== Protein composition of polysomes from human Huh7 cells 2 h after poliovirus infection (1 to 329 of 989) ==

Polysomes were isolated from human Huh7 hepatoma cells two hours after infection with poliovirus, and their proteins identified by mass spectrometry. Poliovirus is a positive-strand RNA enterovirus whose genome is translated from an internal ribosome entry site into a single polyprotein, while viral protease 2A cleaves eIF4G to shut down cap-dependent host translation.

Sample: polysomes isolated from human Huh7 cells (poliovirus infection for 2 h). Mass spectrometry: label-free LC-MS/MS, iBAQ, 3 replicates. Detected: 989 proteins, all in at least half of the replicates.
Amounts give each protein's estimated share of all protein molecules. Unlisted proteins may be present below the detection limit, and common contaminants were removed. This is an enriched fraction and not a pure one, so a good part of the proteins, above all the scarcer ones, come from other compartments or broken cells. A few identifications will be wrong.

NPM1 (Nucleophosmin) [P06748] [3.6%]
RPS14 (Small ribosomal subunit protein uS11) [P62263] [3.2%]
RPL29 (Large ribosomal subunit protein eL29) [P47914] [3.2%]
RPL30 (Large ribosomal subunit protein eL30) [P62888] [2.8%]
RPLP1 (Large ribosomal subunit protein P1) [P05386] [2.7%]
RPL7 (Large ribosomal subunit protein uL30) [P18124] [2.6%]
RPLP2 (Large ribosomal subunit protein P2) [P05387] [2.2%]
RPL7A (Large ribosomal subunit protein eL8) [P62424] [2.1%]
RPS8 (Small ribosomal subunit protein eS8) [P62241] [2%]
RPL32 (Large ribosomal subunit protein eL32) [P62910] [1.8%]
RPL35 (Large ribosomal subunit protein uL29) [P42766] [1.8%]
RPL13 (Large ribosomal subunit protein eL13) [P26373] [1.8%]
RPL23A (Large ribosomal subunit protein uL23) [P62750] [1.8%]
RPL11 (Large ribosomal subunit protein uL5) [P62913] [1.4%]
RPS29 (Small ribosomal subunit protein uS14) [P62273] [1.4%]
RPS27 (Small ribosomal subunit protein eS27) [P42677] [1.4%]
RPS26/RPS26P11 (Small ribosomal subunit protein eS26) [P62854] [1.4%]
RPL21 (Large ribosomal subunit protein eL21) [P46778] [1.3%]
RPL26 (Large ribosomal subunit protein uL24) [P61254] [1.3%]
RPL18A (Large ribosomal subunit protein eL20) [Q02543] [1.3%]
RPL5 (Large ribosomal subunit protein uL18) [P46777] [1.2%]
RPL3 (Large ribosomal subunit protein uL3) [P39023] [1.2%]
RPL28 (Large ribosomal subunit protein eL28) [P46779] [1.2%]
RPS23 (Small ribosomal subunit protein uS12) [P62266] [1.2%]
RPS18 (Small ribosomal subunit protein uS13) [P62269] [1.2%]
RPL13A (Large ribosomal subunit protein uL13) [P40429] [1.2%]
RPS5 (Small ribosomal subunit protein uS7) [P46782] [1.2%]
RPL27 (Large ribosomal subunit protein eL27) [P61353] [1.2%]
RPL37A (Large ribosomal subunit protein eL43) [P61513] [1.1%]
RPL8 (Large ribosomal subunit protein uL2) [P62917] [1.1%]
RPS25 (Small ribosomal subunit protein eS25) [P62851] [1.1%]
RPS11 (Small ribosomal subunit protein uS17) [P62280] [1%]
RPSA (Small ribosomal subunit protein uS2) [P08865] [1%]
RPL15 (Large ribosomal subunit protein eL15) [P61313] [1%]
RPL22 (Large ribosomal subunit protein eL22) [P35268] [1%]
RPL36AL (Ribosomal protein eL42-like) [Q969Q0] [0.99%]
RPS3A (Small ribosomal subunit protein eS1) [P61247] [0.96%]
RPLP0/RPLP0P6 (Large ribosomal subunit protein uL10) [P05388] [0.95%]
RPL36 (Large ribosomal subunit protein eL36) [Q9Y3U8] [0.95%]
RPS12 (Small ribosomal subunit protein eS12) [P25398] [0.94%]
RPL14 (Large ribosomal subunit protein eL14) [P50914] [0.94%]
RPS17 (Small ribosomal subunit protein eS17) [P08708] [0.91%]
RPS9 (Small ribosomal subunit protein uS4) [P46781] [0.9%]
RPL38 (Large ribosomal subunit protein eL38) [P63173] [0.89%]
RPS27A (Ubiquitin-ribosomal protein eS31 fusion protein) [P62979] [0.88%]
RPL10 (Large ribosomal subunit protein uL16) [P27635] [0.88%]
RPL17 (Large ribosomal subunit protein uL22) [P18621] [0.88%]
RPL6 (Large ribosomal subunit protein eL6) [Q02878] [0.85%]
RPL10A (Large ribosomal subunit protein uL1) [P62906] [0.82%]
RPL19 (Large ribosomal subunit protein eL19) [P84098] [0.8%]
YPEL5 (Protein yippee-like 5) [P62699] [0.77%]
NCL (Nucleolin) [P19338] [0.76%]
RPS6 (Small ribosomal subunit protein eS6) [P62753] [0.75%]
RPL39P5/RPL39 (Putative ribosomal protein eL39-like 5) [Q59GN2] [0.73%]
RPS28 (Small ribosomal subunit protein eS28) [P62857] [0.71%]
RPS7 (Small ribosomal subunit protein eS7) [P62081] [0.71%]
RPL35A (Large ribosomal subunit protein eL33) [P18077] [0.7%]
RPL27A (Large ribosomal subunit protein uL15) [P46776] [0.67%]
RPS16 (Small ribosomal subunit protein uS9) [P62249] [0.66%]
RRBP1 (Ribosome-binding protein 1) [Q9P2E9] [0.66%]
RPS20 (Small ribosomal subunit protein uS10) [P60866] [0.64%]
RPL34 (Large ribosomal subunit protein eL34) [P49207] [0.64%]
RPS3 (Small ribosomal subunit protein uS3) [P23396] [0.63%]
RPL18 (Large ribosomal subunit protein eL18) [Q07020] [0.61%]
RPS19 (Small ribosomal subunit protein eS19) [P39019] [0.59%]
RPS24 (Small ribosomal subunit protein eS24) [P62847] [0.56%]
RPL9 (Large ribosomal subunit protein uL6) [P32969] [0.56%]
RPL23 (Large ribosomal subunit protein uL14) [P62829] [0.55%]
RPS13 (Small ribosomal subunit protein uS15) [P62277] [0.53%]
RACK1 (Small ribosomal subunit protein RACK1) [P63244] [0.53%]
RPL31 (Large ribosomal subunit protein eL31) [P62899] [0.52%]
RPS21 (Small ribosomal subunit protein eS21) [P63220] [0.52%]
YBX1 (Y-box-binding protein 1) [P67809] [0.52%]
RPL4 (Large ribosomal subunit protein uL4) [P36578] [0.46%]
RPL24 (Large ribosomal subunit protein eL24) [P83731] [0.45%]
RPS2 (Small ribosomal subunit protein uS5) [P15880] [0.43%]
FAU (Ubiquitin-like FUBI-ribosomal protein eS30 fusion protein) [P62861] [0.42%]
RPS10 (Small ribosomal subunit protein eS10) [P46783] [0.41%]
RPS15A (Small ribosomal subunit protein uS8) [P62244] [0.38%]
PABPC1 (Polyadenylate-binding protein 1) [P11940] [0.37%]
H1-5 (Histone H1.5) [P16401] [0.34%]
SERBP1 (SERPINE1 mRNA-binding protein 1) [Q8NC51] [0.31%]
HNRNPA1/HNRNPA1L2 (Heterogeneous nuclear ribonucleoprotein A1) [P09651] [0.25%]
RPS15 (Small ribosomal subunit protein uS19) [P62841] [0.22%]
TUBB4B (Tubulin beta-4B chain) [P68371] [0.21%]
RPL12 (Large ribosomal subunit protein uL11) [P30050] [0.21%]
IGF2BP1 (Insulin-like growth factor 2 mRNA-binding protein 1) [Q9NZI8] [0.21%]
TUBA1C (Tubulin alpha-1C chain) [Q9BQE3] [0.2%]
VIM (Vimentin) [P08670] [0.2%]
DDX21 (Nucleolar RNA helicase 2) [Q9NR30] [0.19%]
PRKCB/KRT8 (Protein kinase C beta type) [P05771] [0.17%]
EEF1A1/EEF1A1P5 (Elongation factor 1-alpha 1) [P68104] [0.17%]
H4C1 (Histone H4) [P62805] [0.16%]
H2BC14/H2BC15/H2BC9/… (Histone H2B type 1-M) [Q99879] [0.16%]
UBA52/UBC (Ubiquitin-ribosomal protein eL40 fusion protein) [P62987] [0.13%]
HNRNPM (Heterogeneous nuclear ribonucleoprotein M) [P52272] [0.13%]
H3C15 (Histone H3.2) [Q71DI3] [0.12%]
ILF3 (Interleukin enhancer-binding factor 3) [Q12906] [0.12%]
SPATS2L (SPATS2-like protein) [Q9NUQ6] [0.11%]
HSPA8 (Heat shock cognate 71 kDa protein) [P11142] [0.1%]
LIN28B (Protein lin-28 homolog B) [Q6ZN17] [0.099%]
MAGEB2 (Melanoma-associated antigen B2) [O15479] [0.098%]
SRSF3 (Serine/arginine-rich splicing factor 3) [P84103] [0.089%]
RSL1D1 (Ribosomal L1 domain-containing protein 1) [O76021] [0.081%]
SYNCRIP (Heterogeneous nuclear ribonucleoprotein Q) [O60506] [0.077%]
BRIX1 (Ribosome biogenesis protein BRX1 homolog) [Q8TDN6] [0.074%]
H2AC7/H2AC14/H2AC12/… (Histone H2A type 1-D) [P20671] [0.07%]
H1-2 (Histone H1.2) [P16403] [0.07%]
ILF2 (Interleukin enhancer-binding factor 2) [Q12905] [0.07%]
NOP2 (28S rRNA (cytosine(4447)-C(5))-methyltransferase) [P46087] [0.069%]
SRP14 (Signal recognition particle 14 kDa protein) [P37108] [0.067%]
HNRNPD (Heterogeneous nuclear ribonucleoprotein D0) [Q14103] [0.063%]
NOP56 (Nucleolar protein 56) [O00567] [0.06%]
PRPF19 (Pre-mRNA-processing factor 19) [Q9UMS4] [0.06%]
CAPRIN1 (Caprin-1) [Q14444] [0.059%]
HP1BP3 (Heterochromatin protein 1-binding protein 3) [Q5SSJ5] [0.059%]
DHX9 (ATP-dependent RNA helicase A) [Q08211] [0.059%]
LRRC59 (Leucine-rich repeat-containing protein 59) [Q96AG4] [0.058%]
PABPC4 (Polyadenylate-binding protein 4) [Q13310] [0.056%]
ALYREF (THO complex subunit 4) [Q86V81] [0.056%]
SNRPD3 (Small nuclear ribonucleoprotein Sm D3) [P62318] [0.055%]
L1RE1 (LINE-1 retrotransposable element ORF1 protein) [Q9UN81] [0.052%]
H1-0 (Histone H1.0) [P07305] [0.052%]
TPM4 (Tropomyosin alpha-4 chain) [P67936] [0.052%]
GAPDH (Glyceraldehyde-3-phosphate dehydrogenase) [P04406] [0.051%]
STAU1 (Double-stranded RNA-binding protein Staufen homolog 1) [O95793] [0.05%]
DDX5 (Probable ATP-dependent RNA helicase DDX5) [P17844] [0.047%]
SND1 (Staphylococcal nuclease domain-containing protein 1) [Q7KZF4] [0.047%]
LLPH (Protein LLP homolog) [Q9BRT6] [0.047%]
HSPA5 (Endoplasmic reticulum chaperone BiP) [P11021] [0.045%]
HNRNPA0 (Heterogeneous nuclear ribonucleoprotein A0) [Q13151] [0.045%]
HNRNPC (Heterogeneous nuclear ribonucleoproteins C1/C2) [P07910] [0.044%]
PA2G4 (Proliferation-associated protein 2G4) [Q9UQ80] [0.044%]
CHLSN (Protein cholesin) [Q9BRJ6] [0.042%]
SNRPD1 (Small nuclear ribonucleoprotein Sm D1) [P62314] [0.042%]
G6PD (Glucose-6-phosphate 1-dehydrogenase) [P11413] [0.039%]
EBNA1BP2 (Probable rRNA-processing protein EBP2) [Q99848] [0.039%]
HNRNPR (Heterogeneous nuclear ribonucleoprotein R) [O43390] [0.038%]
TOP1 (DNA topoisomerase 1) [P11387] [0.037%]
HNRNPU (Heterogeneous nuclear ribonucleoprotein U) [Q00839] [0.037%]
ERH (Enhancer of rudimentary homolog) [P84090] [0.037%]
G3BP1 (Ras GTPase-activating protein-binding protein 1) [Q13283] [0.036%]
TUBB (Tubulin beta chain) [P07437] [0.035%]
F7 (Coagulation factor VII) [P08709] [0.035%]
TUBA1B (Tubulin alpha-1B chain) [P68363] [0.034%]
ETFB (Electron transfer flavoprotein subunit beta) [P38117] [0.032%]
HNRNPL (Heterogeneous nuclear ribonucleoprotein L) [P14866] [0.032%]
AKR1C1 (Aldo-keto reductase family 1 member C1) [Q04828] [0.031%]
ELAVL1 (ELAV-like protein 1) [Q15717] [0.03%]
IGF2BP3 (Insulin-like growth factor 2 mRNA-binding protein 3) [O00425] [0.029%]
HNRNPA2B1 (Heterogeneous nuclear ribonucleoproteins A2/B1) [P22626] [0.029%]
SNRPD2 (Small nuclear ribonucleoprotein Sm D2) [P62316] [0.028%]
SRSF5 (Serine/arginine-rich splicing factor 5) [Q13243] [0.027%]
NPM3 (Nucleoplasmin-3) [O75607] [0.026%]
KARS1 (Lysine--tRNA ligase) [Q15046] [0.026%]
PHB1 (Prohibitin 1) [P35232] [0.025%]
H1-1 (Histone H1.1) [Q02539] [0.024%]
LYAR (Cell growth-regulating nucleolar protein) [Q9NX58] [0.024%]
GYG1 (Glycogenin-1) [P46976] [0.024%]
SUB1 (Activated RNA polymerase II transcriptional coactivator p15) [P53999] [0.024%]
PGRMC2 (Membrane-associated progesterone receptor component 2) [O15173] [0.023%]
CKAP4 (Cytoskeleton-associated protein 4) [Q07065] [0.023%]
BAG2 (BAG family molecular chaperone regulator 2) [O95816] [0.023%]
CCDC86 (Coiled-coil domain-containing protein 86) [Q9H6F5] [0.022%]
RPN1 (Dolichyl-diphosphooligosaccharide--protein glycosyltransferase subunit 1) [P04843] [0.022%]
HNRNPAB (Heterogeneous nuclear ribonucleoprotein A/B) [Q99729] [0.022%]
SLC25A3 (Solute carrier family 25 member 3) [Q00325] [0.022%]
DDX18 (ATP-dependent RNA helicase DDX18) [Q9NVP1] [0.022%]
KCNJ2/PFN3 (Inward rectifier potassium channel 2) [P63252] [0.022%]
EIF5A/EIF5AL1 (Eukaryotic translation initiation factor 5A-1) [P63241] [0.022%]
SRSF7 (Serine/arginine-rich splicing factor 7) [Q16629] [0.021%]
PHB2 (Prohibitin-2) [Q99623] [0.021%]
TUBB2B (Tubulin beta-2B chain) [Q9BVA1] [0.021%]
RPN2 (Dolichyl-diphosphooligosaccharide--protein glycosyltransferase subunit 2) [P04844] [0.02%]
LARP1 (La-related protein 1) [Q6PKG0] [0.02%]
ASPH (Aspartyl/asparaginyl beta-hydroxylase) [Q12797] [0.02%]
SLC25A6 (ADP/ATP translocase 3) [P12236] [0.02%]
SRP9 (Signal recognition particle 9 kDa protein) [P49458] [0.02%]
SNRPB/SNRPN (Small nuclear ribonucleoprotein-associated proteins B and B') [P14678] [0.02%]
MTDH (Protein LYRIC) [Q86UE4] [0.019%]
NIP7 (60S ribosome subunit biogenesis protein NIP7 homolog) [Q9Y221] [0.018%]
SRSF2 (Serine/arginine-rich splicing factor 2) [Q01130] [0.018%]
EIF6 (Eukaryotic translation initiation factor 6) [P56537] [0.018%]
VDAC1 (Non-selective voltage-gated ion channel VDAC1) [P21796] [0.018%]
EBP (EBP cholestenol delta-isomerase) [C9J719] [0.018%]
FBL (rRNA 2'-O-methyltransferase fibrillarin) [P22087] [0.018%]
SRSF6 (Serine/arginine-rich splicing factor 6) [Q13247] [0.017%]
CHMP4A (Charged multivesicular body protein 4a) [Q9BY43] [0.017%]
RBM34 (RNA-binding protein 34) [P42696] [0.017%]
CSNK2A1/CSNK2A3 (Casein kinase II subunit alpha) [P68400] [0.017%]
ITGA6/SFPQ (Integrin alpha-6) [P23229] [0.017%]
HNRNPH1 (Heterogeneous nuclear ribonucleoprotein H) [P31943] [0.016%]
UPF1 (Regulator of nonsense transcripts 1) [Q92900] [0.016%]
ZC3HAV1 (Zinc finger CCCH-type antiviral protein 1) [Q7Z2W4] [0.016%]
RRP1B (Ribosomal RNA processing protein 1 homolog B) [Q14684] [0.016%]
C11orf98 (Uncharacterized protein C11orf98) [E9PRG8] [0.016%]
APEX1 (DNA repair nuclease/redox regulator APEX1) [P27695] [0.016%]
RAN (GTP-binding nuclear protein Ran) [P62826] [0.015%]
PRKDC (DNA-dependent protein kinase catalytic subunit) [P78527] [0.015%]
TMPO (Lamina-associated polypeptide 2, isoforms beta/gamma) [P42167] [0.015%]
RBM39 (RNA-binding protein 39) [Q14498] [0.015%]
RBM14 (RNA-binding protein 14) [Q96PK6] [0.015%]
PARP1 (Poly [ADP-ribose] polymerase 1) [P09874] [0.015%]
EPRS1 (Bifunctional glutamate/proline--tRNA ligase) [P07814] [0.014%]
PCBP1 (Poly(rC)-binding protein 1) [Q15365] [0.014%]
HNRNPA3 (Heterogeneous nuclear ribonucleoprotein A3) [P51991] [0.014%]
TUBB8 (Tubulin beta-8 chain) [Q3ZCM7] [0.014%]
COPA (Coatomer subunit alpha) [P53621] [0.014%]
DNAJB2/ATP5F1A (DnaJ homolog subfamily B member 2) [P25686] [0.014%]
SNRPG/SNRPGP15 (Small nuclear ribonucleoprotein G) [P62308] [0.013%]
G3BP2 (Ras GTPase-activating protein-binding protein 2) [Q9UN86] [0.013%]
CDK1 (Cyclin-dependent kinase 1) [P06493] [0.013%]
FARSA (Phenylalanine--tRNA ligase alpha subunit) [Q9Y285] [0.013%]
HACD3 (Very-long-chain (3R)-3-hydroxyacyl-CoA dehydratase 3) [Q9P035] [0.013%]
RRS1 (Ribosome biogenesis regulatory protein homolog) [Q15050] [0.013%]
EWSR1 (RNA-binding protein EWS) [Q01844] [0.013%]
STOM (Stomatin) [P27105] [0.013%]
COPB2 (Coatomer subunit beta') [P35606] [0.013%]
PEG10 (Retrotransposon-derived protein PEG10) [Q86TG7] [0.013%]
NOP58 (Nucleolar protein 58) [Q9Y2X3] [0.013%]
DKC1 (H/ACA ribonucleoprotein complex subunit DKC1) [O60832] [0.013%]
TFF3/KHDRBS1 (Trefoil factor 3) [Q07654] [0.013%]
KTN1 (Kinectin) [Q86UP2] [0.013%]
FARSB (Phenylalanine--tRNA ligase beta subunit) [Q9NSD9] [0.013%]
MOV10 (Helicase MOV-10) [Q9HCE1] [0.013%]
EDF1 (Endothelial differentiation-related factor 1) [O60869] [0.013%]
SLC25A5 (ADP/ATP translocase 2) [P05141] [0.012%]
SNU13 (NHP2-like protein 1) [P55769] [0.012%]
ATAD3A (ATPase family AAA domain-containing protein 3A) [Q9NVI7] [0.012%]
AIMP2 (Aminoacyl tRNA synthase complex-interacting multifunctional protein 2) [Q13155] [0.012%]
VDAC3 (Non-selective voltage-gated ion channel VDAC3) [Q9Y277] [0.012%]
HNRNPK (Heterogeneous nuclear ribonucleoprotein K) [P61978] [0.012%]
ACTBL2 (Beta-actin-like protein 2) [Q562R1] [0.012%]
DDX54 (ATP-dependent RNA helicase DDX54) [Q8TDD1] [0.012%]
NMNAT1 (Nicotinamide/nicotinic acid mononucleotide adenylyltransferase 1) [Q9HAN9] [0.012%]
COPE (Coatomer subunit epsilon) [O14579] [0.012%]
SNRPE (Small nuclear ribonucleoprotein E) [P62304] [0.011%]
CHTOP (Chromatin target of PRMT1 protein) [Q9Y3Y2] [0.011%]
NOL6 (Nucleolar protein 6) [Q9H6R4] [0.011%]
HDLBP (Vigilin) [Q00341] [0.011%]
RNPS1 (RNA-binding protein with serine-rich domain 1) [Q15287] [0.011%]
SMN1 (Survival motor neuron protein) [Q16637] [0.011%]
SERPINH1 (Serpin H1) [P50454] [0.011%]
NOP10 (H/ACA ribonucleoprotein complex subunit 3) [Q9NPE3] [0.011%]
MYO1B (Unconventional myosin-Ib) [O43795] [0.011%]
UBTF (Nucleolar transcription factor 1) [P17480] [0.011%]
AIMP1 (Aminoacyl tRNA synthase complex-interacting multifunctional protein 1) [Q12904] [0.01%]
DDX39B (Spliceosome RNA helicase DDX39B) [Q13838] [0.01%]
GNL3 (Guanine nucleotide-binding protein-like 3) [Q9BVP2] [0.01%]
SSRP1 (FACT complex subunit SSRP1) [Q08945] [0.01%]
MAP4 (Microtubule-associated protein 4) [P27816] [0.01%]
CYB5B (Cytochrome b5 type B) [O43169] [0.01%]
GRWD1 (Glutamate-rich WD repeat-containing protein 1) [Q9BQ67] [0.01%]
DHCR7 (7-dehydrocholesterol reductase) [Q9UBM7] [0.01%]
HNRNPUL1 (Heterogeneous nuclear ribonucleoprotein U-like protein 1) [Q9BUJ2] [0.0099%]
EIF4A1 (Eukaryotic initiation factor 4A-I) [P60842] [0.0095%]
RBM28 (RNA-binding protein 28) [Q9NW13] [0.0093%]
RBM4/RBM4B (RNA-binding protein 4) [Q9BWF3] [0.0093%]
PWP1 (Periodic tryptophan protein 1 homolog) [Q13610] [0.0093%]
ALDOA (Fructose-bisphosphate aldolase A) [P04075] [0.0092%]
HIGD1A/CLEC11A (HIG1 domain family member 1A, mitochondrial) [Q9Y241] [0.009%]
ZCCHC3 (Zinc finger CCHC domain-containing protein 3) [Q9NUD5] [0.009%]
PPAN (Suppressor of SWI4 1 homolog) [Q9NQ55] [0.0089%]
GPATCH4 (G patch domain-containing protein 4) [Q5T3I0] [0.0088%]
RRP1/MARS1 (Ribosomal RNA processing protein 1 homolog A) [P56182] [0.0088%]
MYBBP1A (Myb-binding protein 1A) [Q9BQG0] [0.0086%]
MYL6 (Myosin light polypeptide 6) [P60660] [0.0086%]
NOLC1 (Nucleolar and coiled-body phosphoprotein 1) [Q14978] [0.0086%]
FUS (RNA-binding protein FUS) [P35637] [0.0085%]
LUC7L2/FMC1 (Putative RNA-binding protein Luc7-like 2) [Q9Y383] [0.0085%]
LARP4 (La-related protein 4) [Q71RC2] [0.0085%]
ESD (S-formylglutathione hydrolase) [P10768] [0.0085%]
TRA2B (Transformer-2 protein homolog beta) [P62995] [0.0084%]
A1CF (APOBEC1 complementation factor) [Q9NQ94] [0.0084%]
DDOST (Dolichyl-diphosphooligosaccharide--protein glycosyltransferase 48 kDa subunit) [P39656] [0.0083%]
PPP1CA (Serine/threonine-protein phosphatase PP1-alpha catalytic subunit) [P62136] [0.0083%]
DDX3X/DDX3Y (ATP-dependent RNA helicase DDX3X) [O00571] [0.008%]
SSB (Lupus La protein) [P05455] [0.008%]
VDAC2 (Non-selective voltage-gated ion channel VDAC2) [P45880] [0.0079%]
PRKRA (Interferon-inducible double-stranded RNA-dependent protein kinase activator A) [O75569] [0.0079%]
SNRPF (Small nuclear ribonucleoprotein F) [P62306] [0.0079%]
CDC5L (Cell division cycle 5-like protein) [Q99459] [0.0078%]
FKBP11 (Peptidyl-prolyl cis-trans isomerase FKBP11) [Q9NYL4] [0.0078%]
H2BC21/H2BC3/H2BC17/… (Histone H2B type 2-E) [Q16778] [0.0078%]
KPNA2 (Importin subunit alpha-1) [P52292] [0.0077%]
ATP2A2 (Sarcoplasmic/endoplasmic reticulum calcium ATPase 2) [P16615] [0.0077%]
USP10 (Ubiquitin carboxyl-terminal hydrolase 10) [Q14694] [0.0077%]
YBX3 (Y-box-binding protein 3) [P16989] [0.0077%]
RPF2 (Ribosome production factor 2 homolog) [Q9H7B2] [0.0076%]
CSNK2B (Casein kinase II subunit beta) [P67870] [0.0076%]
CD3D (T-cell surface glycoprotein CD3 delta chain) [P04234] [0.0076%]
TOP2B (DNA topoisomerase 2-beta) [Q02880] [0.0075%]
GAR1 (H/ACA ribonucleoprotein complex subunit 1) [Q9NY12] [0.0075%]
NOP16 (Nucleolar protein 16) [Q9Y3C1] [0.0075%]
H1-10 (Histone H1.10) [Q92522] [0.0075%]
SLC39A7 (Zinc transporter SLC39A7) [Q92504] [0.0074%]
NHP2 (H/ACA ribonucleoprotein complex subunit 2) [Q9NX24] [0.0072%]
EXOSC3 (Exosome complex component RRP40) [Q9NQT5] [0.0071%]
EIF2S3/EIF2S3B (Eukaryotic translation initiation factor 2 subunit 3) [P41091] [0.0071%]
MCM2 (DNA replication licensing factor MCM2) [P49736] [0.007%]
SPP1 (Osteopontin) [P10451] [0.007%]
PTBP1 (Polypyrimidine tract-binding protein 1) [P26599] [0.0069%]
CENPV (Centromere protein V) [Q7Z7K6] [0.0069%]
SUPT16H (FACT complex subunit SPT16) [Q9Y5B9] [0.0069%]
QARS1 (Glutamine--tRNA ligase) [P47897] [0.0068%]
FN1 (Fibronectin) [P02751] [0.0066%]
GARS1 (Glycine--tRNA ligase) [P41250] [0.0065%]
RAB1B (Ras-related protein Rab-1B) [Q9H0U4] [0.0064%]
EEF1G (Elongation factor 1-gamma) [P26641] [0.0064%]
DHX30 (ATP-dependent RNA helicase DHX30) [Q7L2E3] [0.0064%]
ATP5MF (ATP synthase F(0) complex subunit f, mitochondrial) [P56134] [0.0064%]
NAT10 (RNA cytidine acetyltransferase) [Q9H0A0] [0.0063%]
FADS2 (Acyl-CoA 6-desaturase) [O95864] [0.0063%]
BTF3 (Transcription factor BTF3) [P20290] [0.0063%]
CTCF (Transcriptional repressor CTCF) [P49711] [0.0062%]
PCBP2 (Poly(rC)-binding protein 2) [Q15366] [0.0061%]
ANXA2/ANXA2P2 (Annexin A2) [P07355] [0.0061%]
MMTAG2 (Multiple myeloma tumor-associated protein 2) [Q9BU76] [0.0061%]
SSR4 (Translocon-associated protein subunit delta) [P51571] [0.006%]
SNRPA (U1 small nuclear ribonucleoprotein A) [P09012] [0.006%]
GABRA1/DARS1 (Gamma-aminobutyric acid receptor subunit alpha-1) [P14867] [0.006%]
HSPA1B/HSPA1A (Heat shock 70 kDa protein 1B) [P0DMV9] [0.0059%]
VIL1 (Villin-1) [P09327] [0.0059%]
TUBB6 (Tubulin beta-6 chain) [Q9BUF5] [0.0059%]
STBD1 (Starch-binding domain-containing protein 1) [O95210] [0.0059%]
EEF1E1 (Eukaryotic translation elongation factor 1 epsilon-1) [O43324] [0.0058%]
SRSF1 (Serine/arginine-rich splicing factor 1) [Q07955] [0.0058%]
PUF60 (Poly(U)-binding-splicing factor PUF60) [Q9UHX1] [0.0057%]
HSP90AB1 (Heat shock protein HSP 90-beta) [P08238] [0.0057%]

Ribosomal proteins of both subunits dominate the top of the list, with nucleophosmin and linker histone H1.4 also abundant, as is typical of gradient-purified polysomes. Among less abundant proteins are translation and ribosome-biogenesis factors such as EIF5A and the rRNA methyltransferase NOP2.